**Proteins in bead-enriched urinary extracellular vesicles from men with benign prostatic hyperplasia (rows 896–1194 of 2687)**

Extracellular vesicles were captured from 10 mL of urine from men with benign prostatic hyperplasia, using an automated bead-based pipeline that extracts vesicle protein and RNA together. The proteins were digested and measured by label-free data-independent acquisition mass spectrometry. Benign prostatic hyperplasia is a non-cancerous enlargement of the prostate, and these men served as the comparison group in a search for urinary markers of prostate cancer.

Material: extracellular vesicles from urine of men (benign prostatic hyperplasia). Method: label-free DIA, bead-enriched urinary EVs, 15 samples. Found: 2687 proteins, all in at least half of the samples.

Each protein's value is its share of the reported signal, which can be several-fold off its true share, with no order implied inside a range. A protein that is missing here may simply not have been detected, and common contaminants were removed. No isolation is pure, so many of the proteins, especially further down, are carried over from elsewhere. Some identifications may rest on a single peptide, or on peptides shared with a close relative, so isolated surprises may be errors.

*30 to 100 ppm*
AARS1 (Alanine--tRNA ligase, cytoplasmic) [P49588]: known location: cytoplasm and nucleus; ACTN4 (Alpha-actinin-4) [O43707]: known location: nucleus and cytoplasm; ACVRL1 (Activin receptor type-1-like) [P37023]: known location: cell membrane; ADAM10 (Disintegrin and metalloproteinase domain-containing protein 10) [O14672]: known location: cell membrane and Golgi; ADAMTSL4 (ADAMTS-like protein 4) [Q6UY14]: known location: secreted and extracellular space; ADGRG6 (Adhesion G-protein coupled receptor G6) [Q86SQ4]: known location: cell membrane; ADH5 (Alcohol dehydrogenase class-3) [P11766]: known location: cytoplasm; ADIPOQ (Adiponectin) [Q15848]: known location: secreted; AK1 (Adenylate kinase isoenzyme 1) [P00568]: known location: cytoplasm; AKR1B15 (Aldo-keto reductase family 1 member B15) [C9JRZ8]: known location: mitochondrion and cytoplasm; AKR1C1 (Aldo-keto reductase family 1 member C1) [Q04828]: known location: cytoplasm and cytosol; AKR1C3 (Aldo-keto reductase family 1 member C3) [P42330]: known location: cytoplasm; AKR7A3 (Aldo-keto reductase family 7 member A3) [O95154]: known location: cytoplasm; ALCAM (CD166 antigen) [Q13740]: known location: cell membrane and cell projection; ALDH1A3 (Retinaldehyde dehydrogenase 3) [P47895]: known location: cytoplasm; ALDH7A1 (Alpha-aminoadipic semialdehyde dehydrogenase) [P49419]: known location: cytoplasm and cytosol.
ALPL (Alkaline phosphatase, tissue-nonspecific isozyme) [P05186]: known location: cell membrane and extracellular vesicle membrane; ANXA10 (Annexin A10) [Q9UJ72]; AOX1 (Aldehyde oxidase) [Q06278]: known location: cytoplasm; APLP2 (Amyloid beta precursor like protein 2) [Q06481]: known location: cell membrane and nucleus; APOC1 (Apolipoprotein C-I) [P02654]: known location: secreted; APRT (Adenine phosphoribosyltransferase) [P07741]: known location: cytoplasm; ARL3 (ADP-ribosylation factor-like protein 3) [P36405]: known location: Golgi and cytoplasm; ARPC4 (Actin-related protein 2/3 complex subunit 4) [P59998]: known location: cytoplasm and cytoskeleton; ARRDC1 (Arrestin domain-containing protein 1) [Q8N5I2]: known location: cell membrane; ART4 (Ecto-ADP-ribosyltransferase 4) [Q93070]: known location: cell membrane; ATP5F1B (ATP synthase F(1) complex subunit beta, mitochondrial) [P06576]: known location: mitochondrion; ATP6V1E1 (V-type proton ATPase subunit E 1) [P36543]: known location: apical cell membrane and cytoplasmic vesicle; ATP6V1G1 (V-type proton ATPase subunit G 1) [O75348]: known location: apical cell membrane; BAIAP2 (BAR/IMD domain-containing adapter protein 2) [Q9UQB8]: known location: cytoplasm and membrane; BARD1 (BRCA1-associated RING domain protein 1) [Q99728]: known location: nucleus; BHMT2 (S-methylmethionine--homocysteine S-methyltransferase BHMT2) [Q9H2M3].
BLMH (Bleomycin hydrolase) [Q13867]: known location: cytoplasm and cytoplasmic granule; BPIFB2 (BPI fold-containing family B member 2) [Q8N4F0]: known location: secreted; BST2 (Bone marrow stromal antigen 2) [Q10589]: known location: Golgi and cell membrane; C1QA (Complement C1q subcomponent subunit A) [P02745]: known location: secreted and cell surface; CA14 (Carbonic anhydrase 14) [Q9ULX7]: known location: membrane; CADM1 (Cell adhesion molecule 1) [Q9BY67]: known location: cell membrane and synapse; CALB1 (Calbindin) [P05937]; CALR (Calreticulin) [P27797]: known location: endoplasmic reticulum and cytoplasm; CAPN1 (Calpain-1 catalytic subunit) [P07384]: known location: cytoplasm and cell membrane; CAPN7 (Calpain-7) [Q9Y6W3]: known location: nucleus; CAPS (Calcyphosin) [Q13938]: known location: cytoplasm; CAPZA1 (F-actin-capping protein subunit alpha-1) [P52907]: known location: cytoplasm and cytoskeleton; CAPZA2 (F-actin-capping protein subunit alpha-2) [P47755]; CAPZB (F-actin-capping protein subunit beta) [P47756]: known location: cytoplasm and cytoskeleton; CARD9 (Caspase recruitment domain-containing protein 9) [Q9H257]: known location: cytoplasm; CCL14 (C-C motif chemokine 14) [Q16627]: known location: secreted.
CCT8 (T-complex protein 1 subunit theta) [P50990]: known location: cytoplasm and cytoskeleton; CD151 (CD151 antigen) [P48509]: known location: cell membrane; CD164 (Sialomucin core protein 24) [Q04900]: known location: lysosome and endosome membrane; CD2AP (CD2-associated protein) [Q9Y5K6]: known location: cytoplasm and cytoskeleton; CD300A (CMRF35-like molecule 8) [Q9UGN4]: known location: cell membrane; CD300LG (CMRF35-like molecule 9) [Q6UXG3]: known location: apical cell membrane and basolateral cell membrane; CD38 (ADP-ribosyl cyclase/cyclic ADP-ribose hydrolase 1) [P28907]: known location: cell surface and membrane; CD74 (HLA class II histocompatibility antigen gamma chain) [P04233]: known location: cell membrane and endoplasmic reticulum; CD93 (Complement component C1q receptor) [Q9NPY3]: known location: cell membrane; CDH16 (Cadherin-16) [O75309]: known location: cell membrane; CDH19 (Cadherin-19) [Q9H159]: known location: cell membrane; CDH3 (Cadherin-3) [P22223]: known location: cell membrane; CFP (Properdin) [P27918]: known location: secreted; CHMP1B (Charged multivesicular body protein 1b) [Q7LBR1]: known location: cytoplasm and cytosol; CHMP3 (Charged multivesicular body protein 3) [Q9Y3E7]: known location: cytoplasm and cytosol; CLIC4 (Chloride intracellular channel protein 4) [Q9Y696]: known location: cytoplasm and cytoskeleton.
CLTC (Clathrin heavy chain 1) [Q00610]: known location: cytoplasmic vesicle membrane and membrane; COCH (Cochlin) [O43405]: known location: secreted and extracellular space; COL12A1 (Collagen alpha-1(XII) chain) [Q99715]: known location: secreted and extracellular space; COMT (Catechol O-methyltransferase) [P21964]: known location: cytoplasm and cell membrane; COPB2 (Coatomer subunit beta') [P35606]: known location: cytoplasm and cytosol; CPB2 (Carboxypeptidase B2) [Q96IY4]: known location: secreted; CPNE5 (Copine-5) [Q9HCH3]: known location: perikaryon and cell projection; CPNE8 (Copine-8) [Q86YQ8]; CPPED1 (Serine/threonine-protein phosphatase CPPED1) [Q9BRF8]: known location: cytoplasm; CRB3 (Protein crumbs homolog 3) [Q9BUF7]: known location: apical cell membrane and cell junction; CREG1 (Protein CREG1) [O75629]: known location: secreted; CTBS (Di-N-acetylchitobiase) [Q01459]: known location: lysosome; CTSF (Cathepsin F) [Q9UBX1]: known location: lysosome; CTTN (Src substrate cortactin) [Q14247]: known location: cytoplasm and cytoskeleton; CYBRD1 (Plasma membrane ascorbate-dependent reductase CYBRD1) [Q53TN4]: known location: cell membrane and apical cell membrane; CYCS (Cytochrome c) [P99999]: known location: mitochondrion.
DCHS1 (Protocadherin-16) [Q96JQ0]: known location: cell membrane; DDR2 (Discoidin domain-containing receptor 2) [Q16832]: known location: cell membrane; DNPH1 (5-hydroxymethyl-dUMP N-hydrolase) [O43598]: known location: cytoplasm and nucleus; DPT (Dermatopontin) [Q07507]: known location: secreted and extracellular space; DSG2 (Desmoglein-2) [Q14126]: known location: cell membrane and cell junction; ENPP6 (Glycerophosphocholine cholinephosphodiesterase ENPP6) [Q6UWR7]: known location: cell membrane; ENPP7 (Ectonucleotide pyrophosphatase/phosphodiesterase family member 7) [Q6UWV6]: known location: cell membrane; EPDR1 (Mammalian ependymin-related protein 1) [Q9UM22]: known location: lysosome and secreted; EPHB2 (Ephrin type-B receptor 2) [P29323]: known location: cell membrane and cell projection; EPS8 (Epidermal growth factor receptor kinase substrate 8) [Q12929]: known location: cytoplasm and cell cortex; ERCC6 (DNA excision repair protein ERCC-6) [Q03468]: known location: nucleus and chromosome; ERP44 (Endoplasmic reticulum resident protein 44) [Q9BS26]: known location: endoplasmic reticulum; EXTL2 (Exostosin-like 2) [Q9UBQ6]: known location: endoplasmic reticulum and secreted; F11 (Coagulation factor XI) [P03951]: known location: secreted; F11R (Junctional adhesion molecule A) [Q9Y624]: known location: cell junction and tight junction; F12 (Coagulation factor XII) [P00748]: known location: secreted.
FABP1 (Fatty acid-binding protein, liver) [P07148]: known location: cytoplasm; FABP3 (Fatty acid-binding protein, heart) [P05413]: known location: cytoplasm; FAH (Fumarylacetoacetase) [P16930]; FCER2 (Low affinity immunoglobulin epsilon Fc receptor) [P06734]: known location: cell membrane and secreted; FETUB (Fetuin-B) [Q9UGM5]: known location: secreted; FGFR3 (Fibroblast growth factor receptor 3) [P22607]: known location: cell membrane and cytoplasmic vesicle; FKBP1A (Peptidyl-prolyl cis-trans isomerase FKBP1A) [P62942]: known location: cytoplasm and cytosol; FLRT2 (Leucine-rich repeat transmembrane protein FLRT2) [O43155]: known location: cell membrane and endoplasmic reticulum; FMOD (Fibromodulin) [Q06828]: known location: secreted and extracellular space; FOLH1 (Glutamate carboxypeptidase 2) [Q04609]: known location: cell membrane and cytoplasm; FURIN (Furin) [P09958]: known location: Golgi and cell membrane; GALC (Galactocerebrosidase) [P54803]: known location: lysosome; GALNT18 (Polypeptide N-acetylgalactosaminyltransferase 18) [Q6P9A2]: known location: Golgi; GANAB (Neutral alpha-glucosidase AB) [Q14697]: known location: endoplasmic reticulum and Golgi; GATM (Glycine amidinotransferase, mitochondrial) [P50440]: known location: mitochondrion and cytoplasm; GDPD3 (Lysophospholipase D GDPD3) [Q7L5L3]: known location: membrane and cytoplasm.
GLRX (Glutaredoxin-1) [P35754]: known location: cytoplasm; GMPR2 (GMP reductase 2) [Q9P2T1]; GNA11 (Guanine nucleotide-binding protein subunit alpha-11) [P29992]: known location: cell membrane and cytoplasm; GNA13 (Guanine nucleotide-binding protein subunit alpha-13) [Q14344]: known location: cell membrane and melanosome; GNAI2 (Guanine nucleotide-binding protein G(i) subunit alpha-2) [P04899]: known location: cytoplasm and cytoskeleton; GNAS (Guanine nucleotide-binding protein G(s) subunit alpha isoforms XLas) [Q5JWF2]: known location: cell membrane and apical cell membrane; GNG7 (Guanine nucleotide-binding protein G(I)/G(S)/G(O) subunit gamma-7) [O60262]: known location: cell membrane; GP2 (Pancreatic secretory granule membrane major glycoprotein GP2) [P55259]: known location: zymogen granule membrane and secreted; GPC6 (Glypican-6) [Q9Y625]: known location: cell membrane and secreted; GPX4 (Phospholipid hydroperoxide glutathione peroxidase GPX4) [P36969]: known location: mitochondrion and cytoplasm; GRHPR (Glyoxylate reductase/hydroxypyruvate reductase) [Q9UBQ7]; GSR (Glutathione reductase, mitochondrial) [P00390]: known location: mitochondrion and cytoplasm; GSS (Glutathione synthetase) [P48637]; GSTO1 (Glutathione S-transferase omega-1) [P78417]: known location: cytoplasm and cytosol; GSTT1 (Glutathione S-transferase theta-1) [P30711]: known location: cytoplasm; H1-4 (Histone H1.4) [P10412]: known location: nucleus and chromosome.
H4C1 (Histone H4) [P62805]: known location: nucleus and chromosome; HABP2 (Factor VII-activating protease) [Q14520]: known location: secreted; HAVCR2 (Hepatitis A virus cellular receptor 2) [Q8TDQ0]: known location: cell membrane and cell junction; HBD (Hemoglobin subunit delta) [P02042]; HEBP1 (Heme-binding protein 1) [Q9NRV9]: known location: cytoplasm; HEG1 (Protein HEG homolog 1) [Q9ULI3]: known location: cell membrane and cell junction; HGD (Homogentisate 1,2-dioxygenase) [Q93099]; HLA-B (HLA class I histocompatibility antigen, B alpha chain) [P01889]: known location: cell membrane and endoplasmic reticulum; HLA-C (HLA class I histocompatibility antigen, C alpha chain) [P10321]: known location: cell membrane and endoplasmic reticulum; HMCN2 (Hemicentin-2) [Q8NDA2]: known location: secreted and extracellular space; HNMT (Histamine N-methyltransferase) [P50135]: known location: cytoplasm; HNRNPA2B1 (Heterogeneous nuclear ribonucleoproteins A2/B1) [P22626]: known location: nucleus and nucleoplasm; HPN (Serine protease hepsin) [P05981]: known location: cell membrane and apical cell membrane; HPR (Haptoglobin-related protein) [P00739]: known location: secreted; HPRT1 (Hypoxanthine-guanine phosphoribosyltransferase) [P00492]: known location: cytoplasm; IDUA (Alpha-L-iduronidase) [P35475]: known location: lysosome.
IFNAR2 (Interferon alpha/beta receptor 2) [P48551]: known location: cell membrane and secreted; IFT25 (Intraflagellar transport protein 25 homolog) [Q9Y547]: known location: cell projection and cilium; IGFBP6 (Insulin-like growth factor-binding protein 6) [P24592]: known location: secreted; IGHD (Immunoglobulin heavy constant delta) [P01880]: known location: secreted and cell membrane; IGHV3-43 (Immunoglobulin heavy variable 3-43) [A0A0B4J1X8]: known location: secreted and cell membrane; IGHV3-64 (Immunoglobulin heavy variable 3-64) [A0A075B6Q5]: known location: secreted and cell membrane; IGHV4-28 (Immunoglobulin heavy variable 4-28) [A0A0C4DH34]: known location: secreted and cell membrane; IGKV1-27 (Immunoglobulin kappa variable 1-27) [A0A075B6S5]: known location: secreted and cell membrane; IGKV1-37/IGKV1D-37 (Probable non-functional immunoglobulinn kappa variable 1-37) [A0A075B6S9]: known location: secreted and cell membrane; IGLV2-23 (Immunoglobulin lambda variable 2-23) [P01705]: known location: secreted and cell membrane; IGLV2-33 (Probable non-functional immunoglobulin lambda variable 2-33) [A0A075B6J2]: known location: secreted and cell membrane; IGLV3-1 (Immunoglobulin lambda variable 3-1) [P01715]: known location: secreted and cell membrane; IGLV4-60 (Immunoglobulin lambda variable 4-60) [A0A075B6I1]: known location: secreted and cell membrane; IGLV9-49 (Immunoglobulin lambda variable 9-49) [A0A0B4J1Y8]: known location: secreted and cell membrane; INHBC (Inhibin beta C chain) [P55103]: known location: secreted; ITGAV (Integrin alpha-V) [P06756]: known location: cell membrane and cell junction.
ITIH5 (Inter-alpha-trypsin inhibitor heavy chain H5) [Q86UX2]: known location: secreted; ITLN1 (Intelectin-1) [Q8WWA0]: known location: cell membrane and secreted; KIF25 (Kinesin-like protein KIF25) [Q9UIL4]: known location: cytoplasm and cytoskeleton; KIRREL1 (Kin of IRRE-like protein 1) [Q96J84]: known location: cell membrane; KIT (Mast/stem cell growth factor receptor Kit) [P10721]: known location: cell membrane and cytoplasm; KITLG (Kit ligand) [P21583]: known location: cell membrane and cytoplasm; KLK2 (Kallikrein-2) [P20151]; KRT7 (Keratin, type II cytoskeletal 7) [P08729]: known location: cytoplasm; LAIR1 (Leukocyte-associated immunoglobulin-like receptor 1) [Q6GTX8]: known location: cell membrane; LPA (Apolipoprotein(a)) [P08519]; LRP10 (Low-density lipoprotein receptor-related protein 10) [Q7Z4F1]: known location: membrane and coated pit; LRRC15 (Leucine-rich repeat-containing protein 15) [Q8TF66]: known location: cell membrane; LYPD6B (Ly6/PLAUR domain-containing protein 6B) [Q8NI32]: known location: cell membrane; MAL2 (Protein MAL2) [Q969L2]: known location: cell membrane and apical cell membrane; MAN1C1 (Mannosyl-oligosaccharide 1,2-alpha-mannosidase IC) [Q9NR34]: known location: Golgi; MBTPS1 (Membrane-bound transcription factor site-1 protease) [Q14703]: known location: endoplasmic reticulum and Golgi.
MDH2 (Malate dehydrogenase, mitochondrial) [P40926]: known location: mitochondrion; MGAT5 (Alpha-1,6-mannosylglycoprotein 6-beta-N-acetylglucosaminyltransferase A) [Q09328]: known location: Golgi and secreted; MLEC (Malectin) [Q14165]: known location: endoplasmic reticulum; MPO (Myeloperoxidase) [P05164]: known location: lysosome; MST1 (Hepatocyte growth factor-like protein) [P26927]: known location: secreted; MTHFD1 (C-1-tetrahydrofolate synthase, cytoplasmic) [P11586]: known location: cytoplasm; MUC5B (Mucin-5B) [Q9HC84]: known location: secreted; MVB12A (Multivesicular body subunit 12A) [Q96EY5]: known location: cytoplasm and nucleus; MYDGF (Myeloid-derived growth factor) [Q969H8]: known location: secreted and endoplasmic reticulum; NDRG1 (Protein NDRG1) [Q92597]: known location: cytoplasm and cytosol; NECTIN1 (Nectin-1) [Q15223]: known location: cell membrane and cell junction; NEGR1 (Neuronal growth regulator 1) [Q7Z3B1]: known location: cell membrane; NFASC (Neurofascin) [O94856]: known location: cell membrane and cell junction; NME1 (Nucleoside diphosphate kinase A) [P15531]: known location: cytoplasm and nucleus; NOTCH3 (Neurogenic locus notch homolog protein 3) [Q9UM47]: known location: cell membrane and nucleus; NRAS (GTPase NRas) [P01111]: known location: cell membrane and Golgi.
NRCAM (Neuronal cell adhesion molecule) [Q92823]: known location: cell membrane and cell projection; NUCB2 (Nucleobindin-2) [P80303]: known location: Golgi and membrane; P2RX4 (P2X purinoceptor 4) [Q99571]: known location: cell membrane and lysosome; P4HB (Protein disulfide-isomerase) [P07237]: known location: endoplasmic reticulum and melanosome; PAXX (Protein PAXX) [Q9BUH6]: known location: nucleus and chromosome; PCBP2 (Poly(rC)-binding protein 2) [Q15366]: known location: nucleus and cytoplasm; PCDHA11 (Protocadherin alpha-11) [Q9Y5I1]: known location: cell membrane; PDGFA (Platelet-derived growth factor subunit A) [P04085]: known location: secreted; PFKP (ATP-dependent 6-phosphofructokinase, platelet type) [Q01813]: known location: cytoplasm; PFN2 (Profilin-2) [P35080]: known location: cytoplasm and cytoskeleton; PI15 (Peptidase inhibitor 15) [O43692]: known location: secreted; PI3 (Elafin) [P19957]: known location: secreted; PLBD1 (Phospholipase B-like 1) [Q6P4A8]: known location: lysosome; PLS1 (Plastin-1) [Q14651]: known location: cytoplasm and cell projection; PNPO (Pyridoxine-5'-phosphate oxidase) [Q9NVS9]; POMGNT1 (Protein O-linked-mannose beta-1,2-N-acetylglucosaminyltransferase 1) [Q8WZA1]: known location: Golgi.
PON1 (Serum paraoxonase/arylesterase 1) [P27169]: known location: secreted and extracellular space; PRDX3 (Thioredoxin-dependent peroxide reductase, mitochondrial) [P30048]: known location: mitochondrion and cytoplasm; PRKCSH (Glucosidase 2 subunit beta) [P14314]: known location: endoplasmic reticulum; PSAT1 (Phosphoserine aminotransferase) [Q9Y617]; PSMA4 (Proteasome subunit alpha type-4) [P25789]: known location: cytoplasm and nucleus; PSMA7 (Proteasome subunit alpha type-7) [O14818]: known location: cytoplasm and nucleus; PSMB1 (Proteasome subunit beta type-1) [P20618]: known location: cytoplasm and nucleus; PSMB4 (Proteasome subunit beta type-4) [P28070]: known location: cytoplasm and nucleus; PSME2 (Proteasome activator complex subunit 2) [Q9UL46]; PTPRD (Receptor-type tyrosine-protein phosphatase delta) [P23468]: known location: membrane; PTPRF (Receptor-type tyrosine-protein phosphatase F) [P10586]: known location: membrane; PTPRK (Receptor-type tyrosine-protein phosphatase kappa) [Q15262]: known location: cell junction and adherens junction; RAB10 (Ras-related protein Rab-10) [P61026]: known location: cytoplasmic vesicle membrane and Golgi; RAB14 (Ras-related protein Rab-14) [P61106]: known location: recycling endosome and early endosome membrane; RAB27A (Ras-related protein Rab-27A) [P51159]: known location: membrane and melanosome; RAB2A (Ras-related protein Rab-2A) [P61019]: known location: endoplasmic reticulum and melanosome.
RALB (Ras-related protein Ral-B) [P11234]: known location: cell membrane and midbody; RAN (GTP-binding nuclear protein Ran) [P62826]: known location: nucleus and cytoplasm; RBAK (RB-associated KRAB zinc finger protein) [Q9NYW8]: known location: nucleus; RENBP (N-acylglucosamine 2-epimerase) [P51606]; RHOA (Transforming protein RhoA) [P61586]: known location: cell membrane and cytoplasm; RNF149 (E3 ubiquitin-protein ligase RNF149) [Q8NC42]: known location: membrane; RTN4R (Reticulon-4 receptor) [Q9BZR6]: known location: cell membrane and membrane raft; RTN4RL1 (Reticulon-4 receptor-like 1) [Q86UN2]: known location: cell membrane and membrane raft; S100A13 (Protein S100-A13) [Q99584]: known location: cytoplasm and secreted; S100A2 (Protein S100-A2) [P29034]; SARS1 (Serine--tRNA ligase, cytoplasmic) [P49591]: known location: cytoplasm and nucleus; SAT2 (Thialysine N-epsilon-acetyltransferase) [Q96F10]: known location: cytoplasm; SCIN (Scinderin) [Q9Y6U3]: known location: cytoplasm and cytoskeleton; SCNN1A (Epithelial sodium channel subunit alpha) [P37088]: known location: apical cell membrane and cell projection; SCUBE2 (Signal peptide, CUB and EGF-like domain-containing protein 2) [Q9NQ36]: known location: secreted and cell surface; SDC2 (Syndecan-2) [P34741]: known location: membrane.
SDC4 (Syndecan-4) [P31431]: known location: membrane and secreted; SDK1 (Protein sidekick-1) [Q7Z5N4]: known location: cell membrane and synapse; SEMA4B (Semaphorin-4B) [Q9NPR2]: known location: membrane; SEMA6D (Semaphorin-6D) [Q8NFY4]: known location: cell membrane and cytoplasm; SIGLEC1 (Sialoadhesin) [Q9BZZ2]: known location: cell membrane and secreted; SLC12A3 (Solute carrier family 12 member 3) [P55017]: known location: cell membrane and apical cell membrane; SLC17A5 (Sialin) [Q9NRA2]: known location: basolateral cell membrane and cytoplasmic vesicle; SLC25A3 (Solute carrier family 25 member 3) [Q00325]: known location: mitochondrion; SLC3A1 (Amino acid transporter heavy chain SLC3A1) [Q07837]: known location: cell membrane and apical cell membrane; SLC5A12 (Sodium-coupled monocarboxylate transporter 2) [Q1EHB4]: known location: apical cell membrane; SLC5A2 (Sodium/glucose cotransporter 2) [P31639]: known location: apical cell membrane; SLC6A19 (Sodium-dependent neutral amino acid transporter B(0)AT1) [Q695T7]: known location: cell membrane and apical cell membrane; SLIT2 (Slit homolog 2 protein) [O94813]: known location: secreted; SMIM24 (Small integral membrane protein 24) [O75264]: known location: membrane; SMIM5 (Small integral membrane protein 5) [Q71RC9]: known location: membrane; SNAP23 (Synaptosomal-associated protein 23) [O00161]: known location: cell membrane and synapse.
SORT1 (Sortilin) [Q99523]: known location: Golgi and endosome membrane; SPARC (SPARC) [P09486]: known location: secreted and extracellular space; SPOCK1 (Testican-1) [Q08629]: known location: secreted and extracellular space; SPOCK2 (Testican-2) [Q92563]: known location: secreted and extracellular space; SPON2 (Spondin-2) [Q9BUD6]: known location: secreted and extracellular space; SPPL2A (Signal peptide peptidase-like 2A) [Q8TCT8]: known location: late endosome membrane and lysosome; ST13 (Hsc70-interacting protein) [P50502]: known location: cytoplasm; ST14 (Suppressor of tumorigenicity 14 protein) [Q9Y5Y6]: known location: membrane; ST6GAL1 (Beta-galactoside alpha-2,6-sialyltransferase 1) [P15907]: known location: Golgi and secreted; STIP1 (Stress-induced-phosphoprotein 1) [P31948]: known location: cytoplasm and nucleus; TACC2 (Transforming acidic coiled-coil-containing protein 2) [O95359]: known location: cytoplasm and nucleus; TFF1 (Trefoil factor 1) [P04155]: known location: secreted; TGFBI (Transforming growth factor-beta-induced protein ig-h3) [Q15582]: known location: secreted and extracellular space; TGM2 (Protein-glutamine gamma-glutamyltransferase 2) [P21980]: known location: cytoplasm and cytosol; THBS4 (Thrombospondin-4) [P35443]: known location: endoplasmic reticulum and sarcoplasmic reticulum; TLN1 (Talin-1) [Q9Y490]: known location: cell projection and ruffle membrane.
TMEM106B (Transmembrane protein 106B) [Q9NUM4]: known location: late endosome membrane and lysosome; TMEM132A (Transmembrane protein 132A) [Q24JP5]: known location: Golgi and endoplasmic reticulum; TMEM192 (Transmembrane protein 192) [Q8IY95]: known location: lysosome and late endosome; TMEM25 (Transmembrane protein 25) [Q86YD3]: known location: cell membrane and secreted; TMSB4X (Thymosin beta-4) [P62328]: known location: cytoplasm and cytoskeleton; TPMT (Thiopurine S-methyltransferase) [P51580]: known location: cytoplasm; TREH (Trehalase) [O43280]: known location: cell membrane; TSPAN6 (Tetraspanin-6) [O43657]: known location: membrane; TTC38 (Tetratricopeptide repeat protein 38) [Q5R3I4]; TTYH3 (Protein tweety homolog 3) [Q9C0H2]: known location: cell membrane; TUBB (Tubulin beta chain) [P07437]: known location: cytoplasm and cytoskeleton; TUBB2A (Tubulin beta-2A chain) [Q13885]: known location: cytoplasm and cytoskeleton; UBE2V1 (Ubiquitin-conjugating enzyme E2 variant 1) [Q13404]: known location: nucleus; UGDH (UDP-glucose 6-dehydrogenase) [O60701]; UGP2 (UTP--glucose-1-phosphate uridylyltransferase) [Q16851]: known location: cytoplasm; UPK3A (Uroplakin-3a) [O75631]: known location: endoplasmic reticulum.
USP5 (Ubiquitin carboxyl-terminal hydrolase 5) [P45974]: known location: cytoplasm and stress granule; VCL (Vinculin) [P18206]: known location: cell membrane and cell junction; VDAC2 (Non-selective voltage-gated ion channel VDAC2) [P45880]: known location: mitochondrion and membrane; VGF (Neurosecretory protein VGF) [O15240]: known location: secreted and cytoplasmic vesicle; VNN1 (Pantetheinase) [O95497]: known location: cell membrane; VPS37C (Vacuolar protein sorting-associated protein 37C) [A5D8V6]: known location: late endosome membrane; VPS37D (Vacuolar protein sorting-associated protein 37D) [Q86XT2]: known location: late endosome membrane; VWA1 (von Willebrand factor A domain-containing protein 1) [Q6PCB0]: known location: secreted and extracellular space; VWF (von Willebrand factor) [P04275]: known location: secreted and extracellular space; WFDC2 (WAP four-disulfide core domain protein 2) [Q14508]: known location: secreted; YWHAQ (14-3-3 protein theta) [P27348]: known location: cytoplasm.